Lxn (Latexin) in Mus musculus [P70202] (entries 1 to 169 of 339)

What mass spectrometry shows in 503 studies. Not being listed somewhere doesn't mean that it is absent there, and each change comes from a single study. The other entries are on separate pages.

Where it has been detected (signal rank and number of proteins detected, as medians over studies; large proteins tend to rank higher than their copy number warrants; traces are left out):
  nucleus pulposus; no. 150 of 4300 (1 study)
  astrocytes; no. 240 of 6800 (2 studies, 71 to 420)
  peritoneal mast cells; no. 220 of 4700 (1 study)
  sciatic nerve; no. 350 of 5500 (6 studies, 140 to 1500)
  peripheral nerve; no. 270 of 2900 (1 study)
  calvarial osteoblasts; no. 380 of 4800 (1 study)
  mast cells; no. 550 of 6600 (1 study)
  pancreas; no. 650 of 7400 (2 studies, 600 to 710)
  dorsal root ganglion; no. 700 of 7900 (3 studies, 380 to 1400)
  suprachiasmatic nucleus; no. 320 of 1500 (1 study)
  brainstem; no. 590 of 5000 (2 studies, 310 to 870)
  spinal cord; no. 480 of 3300 (5 studies, 280 to 800)
  cerebellum; no. 510 of 3400 (11 studies, middle half 370 to 650)
  cortical cultures; no. 600 of 4200 (1 study)
  superior mesenteric artery; no. 460 of 2400 (1 study)
  cortico-hippocampal neurons; no. 590 of 3800 (1 study)
  peritoneal macrophages; no. 800 of 6800 (1 study)
  hippocampal slice culture; no. 410 of 1800 (1 study)
  orthotopic ovarian tumor; no. 300 of 930 (1 study)
  cortical cultures (Mus musculus with Human alphaherpesvirus 1); no. 660 of 4100 (1 study)
  midbrain; no. 740 of 5100 (1 study)
  3T3-L1 adipocytes; no. 570 of 3000 (1 study)
  tenocytes; no. 880 of 6200 (1 study)
  iKras PDAC cells; no. 820 of 5100 (1 study)
  TtT/GF cells; no. 550 of 2000 (1 study)
  bEnd.3 cells; no. 900 of 5300 (2 studies, 800 to 1000)
  corpus callosum; no. 900 of 5100 (2 studies, 850 to 960)
  hypothalamus; no. 800 of 3900 (9 studies, middle half 730 to 980)
  small cell lung cancer cells; no. 980 of 5700 (1 study)
  cultured microglia; no. 1100 of 7000 (1 study)
  hippocampus; no. 840 of 4100 (43 studies, middle half 620 to 1200)
  γδT17 cells; no. 1000 of 6100 (1 study)
  brain; no. 970 of 5000 (42 studies, middle half 850 to 1500)
  frontal cortex; no. 740 of 2800 (2 studies, 680 to 800)
  pre-B cells; no. 790 of 3000 (2 studies, 670 to 910)
  podocytes; no. 1100 of 5500 (2 studies, 230 to 2000)
  cornea; no. 460 of 880 (1 study)
  nucleus accumbens; no. 640 of 1700 (4 studies, 570 to 1000)
  liver-recruited macrophages; no. 1100 of 4600 (1 study)
  ventral mesencephalon; no. 600 of 1500 (1 study)
  CLU177 cells; no. 1000 of 4100 (1 study)
  spinal cord macrophages; no. 1400 of 8400 (1 study)
  forebrain; no. 1100 of 4700 (2 studies, 940 to 1200)
  tear fluid; no. 570 of 1300 (2 studies, 350 to 800)
  cerebral cortex; no. 1100 of 4800 (14 studies, middle half 750 to 2000)
  thoracic aorta; no. 1400 of 7900 (1 study)
  hippocampal neurons; no. 1400 of 7300 (2 studies, 170 to 2600)
  Hoxb8-derived macrophages; no. 1200 of 5100 (2 studies, 1000 to 1300)
  aorta; no. 990 of 3600 (5 studies, 580 to 1300)
  mammary tumor cells; no. 880 of 2800 (2 studies, 790 to 960)
  cancer-associated fibroblasts; no. 1200 of 5500 (1 study)
  hematopoietic progenitor cells; no. 1400 of 6600 (1 study)
  medial forebrain bundle; no. 660 of 1500 (1 study)
  gonadal white adipocytes; no. 1500 of 7600 (1 study)
  caudate putamen; no. 680 of 1500 (1 study)
  intestine; no. 1600 of 7600 (3 studies, 610 to 2400)
  cortex; no. 1000 of 3400 (4 studies, 990 to 1100)
  cardiac outflow tract; no. 1400 of 6200 (1 study)
  cornea (Mus musculus with Homo sapiens); no. 530 of 830 (1 study)
  GT1-7 cells; no. 1100 of 3700 (1 study)
  embryonic fibroblasts; no. 1300 of 4800 (24 studies, middle half 970 to 1600)
  striatum; no. 1300 of 4900 (8 studies, middle half 1000 to 2000)
  spinal cord stem cell cultures; no. 1300 of 4900 (1 study)
  circle of Willis; no. 1200 of 4000 (1 study)
  macrophages; no. 1400 of 5500 (2 studies, 940 to 1900)
  T cells; no. 1700 of 7400 (1 study)
  lung; no. 1400 of 5000 (21 studies, middle half 950 to 1700)
  pericytes; no. 1400 of 5000 (1 study)
  paw skin; no. 1600 of 6900 (2 studies, 1600 to 1700)
  epididymal white adipose tissue; no. 1500 of 5500 (4 studies, 330 to 2900)
  microglia; no. 1500 of 6000 (9 studies, middle half 1000 to 1900)
  cochlea; no. 770 of 1500 (1 study)
  motor cortex; no. 920 of 2100 (1 study)
  jejunum; no. 1500 of 5400 (3 studies, 530 to 2400)
  bone marrow-derived macrophages (Mus musculus with Mycobacterium avium); no. 960 of 2100 (1 study)
  adipose tissue; no. 1700 of 6500 (1 study)
  skin; no. 1100 of 2600 (4 studies, 870 to 1700)
  liver endothelial cells; no. 1400 of 4100 (1 study)
  bone marrow-derived macrophages; no. 1700 of 6100 (9 studies, middle half 1400 to 2300)
  saliva; no. 1100 of 2700 (1 study)
  trachea; no. 720 of 1100 (1 study)
  splenic red pulp macrophages; no. 1700 of 6400 (1 study)
  tendon; no. 1300 of 3600 (1 study)
  sublingual gland; no. 1400 of 3900 (1 study)
  subcutaneous white adipose tissue; no. 1700 of 6100 (3 studies, 1500 to 2600)
  muscle; no. 1300 of 3500 (2 studies, 890 to 1800)
  thymus; no. 2000 of 7800 (3 studies, 1500 to 2000)
  hippocampal CA pyramidal cell layer; no. 1400 of 3800 (1 study)
  visceral adipose tissue; no. 1900 of 6300 (2 studies, 1700 to 2000)
  cytotoxic T cells; no. 1900 of 6600 (5 studies, 1100 to 3300)
  preMegE bone marrow progenitors; no. 1500 of 4200 (1 study)
  NIH-3T3 cells; no. 1600 of 4600 (8 studies, middle half 1000 to 2100)
  pancreatic epithelial cells; no. 1800 of 5400 (1 study)
  pancreatic ductal adenocarcinoma xenograft (Homo sapiens with Mus musculus); no. 1300 of 2800 (1 study)
  cortical astrocytes; no. 1500 of 3900 (2 studies, 490 to 2500)
  cardiomyocytes; no. 1800 of 5500 (1 study)
  prefrontal cortex; no. 1800 of 5600 (4 studies, 1400 to 2200)
  alveolar macrophages; no. 1600 of 4000 (1 study)
  glomerular endothelial cells; no. 1600 of 4000 (1 study)
  dentate gyrus granule cell layer; no. 1500 of 3700 (1 study)
  granulosa cells; no. 1400 of 3200 (1 study)
  prostate; no. 1400 of 3100 (2 studies)
  submandibular gland; no. 1600 of 3900 (1 study)
  back skin dermis; no. 1100 of 1900 (1 study)
  RIL-175 cells; no. 1100 of 1900 (1 study)
  aortic arch; no. 1000 of 1700 (1 study)
  bone marrow pro/pre-B cells; no. 1600 of 4200 (1 study)
  bone marrow-derived dendritic cells; no. 1400 of 2900 (2 studies, 1200 to 1600)
  hematopoietic stem cells; no. 1000 of 1500 (3 studies, 710 to 2200)
  lymph node fibroblastic reticular cells; no. 1400 of 2800 (1 study)
  natural killer cells; no. 1800 of 4600 (2 studies, 1200 to 2300)
  cerebrospinal fluid; no. 1200 of 2200 (3 studies, 1100 to 1700)
  lung neutrophils; no. 1700 of 4000 (2 studies, 1500 to 1900)
  blood progenitor cells; no. 2400 of 8300 (1 study)
  skeletal muscle; no. 2300 of 7500 (2 studies, 2200 to 2400)
  RAW264.7 cells; no. 1400 of 2800 (1 study)
  immortalized bone marrow-derived macrophages; no. 1600 of 3500 (3 studies, 1100 to 2100)
  brain endothelial cells; no. 1900 of 4900 (4 studies, 1400 to 2100)
  subcutaneous adipose tissue; no. 2200 of 6200 (2 studies, 2100 to 2200)
  forepaw; no. 1600 of 3500 (1 study)
  skin fibroblasts; no. 2000 of 5400 (1 study)
  quadriceps muscle; no. 1800 of 4000 (1 study)
  glomeruli; no. 2700 of 9700 (1 study)
  pancreatic islets; no. 2100 of 5900 (5 studies, 1600 to 5100)
  posterior presomitic mesoderm; no. 2400 of 7400 (1 study)
  preosteoclasts; no. 2100 of 5600 (1 study)
  lung tumor-derived cells; no. 1200 of 1800 (1 study)
  aortic root; no. 1400 of 2400 (1 study)
  AML cells; no. 2100 of 5600 (1 study)
  peritoneal exudate cells; no. 2000 of 4700 (1 study)
  colon; no. 2000 of 4800 (7 studies, 1600 to 2500)
  NCU10K cells; no. 1700 of 3600 (1 study)
  pancreatic cancer cells; no. 2400 of 7100 (1 study)
  medial prefrontal cortex; no. 1400 of 2400 (1 study)
  olfactory bulb; no. 1600 of 3200 (2 studies, 1000 to 2300)
  back skin; no. 1700 of 3600 (1 study)
  ear dermis; no. 1300 of 2000 (1 study)
  bone marrow-derived dendritic cells (Mus musculus with Murine coronavirus); no. 1500 of 2600 (1 study)
  stomach; no. 2600 of 7700 (3 studies, 1900 to 2700)
  MEF cells; no. 2100 of 5100 (1 study)
  lung adenocarcinoma cells; no. 2200 of 5500 (1 study)
  bone marrow; no. 2600 of 7600 (2 studies, 1600 to 3600)
  anterior presomitic mesoderm; no. 2600 of 7500 (1 study)
  CD4+ T cells; no. 2400 of 6600 (6 studies, 1600 to 4500)
  spinal cord neural stem cells; no. 2200 of 5400 (1 study)
  lung fibroblasts; no. 2600 of 7100 (1 study)
  gonadal adipose tissue; no. 2500 of 6400 (1 study)
  cecum; no. 2000 of 4200 (1 study)
  C2C12 cells; no. 2400 of 6100 (2 studies, 2300 to 2500)
  cortical GFP-negative cells; no. 2200 of 4700 (1 study)
  ventral tegmental area; no. 1800 of 3200 (1 study)
  MIN6 cells; no. 3000 of 8300 (1 study)
  large intestine; no. 2800 of 7300 (1 study)
  cortical neurons; no. 2500 of 5800 (6 studies, 1400 to 4200)
  KPK cells; no. 2000 of 3700 (1 study)
  round spermatids; no. 2400 of 5200 (1 study)
  glomerulus; no. 2400 of 5100 (2 studies, 2400 to 2500)
  primary neurons; no. 2400 of 5000 (2 studies, 470 to 4300)
  pluripotent stem cells; no. 2800 of 7000 (1 study)
  ovary; no. 2800 of 6900 (2 studies, 1600 to 4000)
  primary myoblasts; no. 2600 of 6000 (1 study)
  thalamus; no. 2400 of 5200 (2 studies, 760 to 4100)
  cultured hippocampal neurons; no. 2300 of 4400 (1 study)
  mIMCD-3 cells; no. 2400 of 5100 (2 studies, 1900 to 3000)
  alveolar type 2 cells; no. 2100 of 3700 (1 study)
  lung tumor; no. 2500 of 5500 (1 study)
  small intestine; no. 2800 of 6900 (1 study)
  fibroblasts; no. 2800 of 6400 (2 studies, 1400 to 4100)
  BV-2 cells; no. 2900 of 7100 (2 studies, 2200 to 3600)